# KNG1 – Cystatin kininogen-type domain-containing protein in Felis catus

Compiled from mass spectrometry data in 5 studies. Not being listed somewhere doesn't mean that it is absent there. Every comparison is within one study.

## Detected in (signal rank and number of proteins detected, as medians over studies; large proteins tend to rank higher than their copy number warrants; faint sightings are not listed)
blood serum | no. 22 of 860 (2 studies, 13 to 30)
urine | no. 19 of 200 (1 study)
renal medulla | no. 230 of 2400 (1 study)
connective tissue | no. 330 of 1800 (1 study)
renal cortex | no. 530 of 2600 (1 study)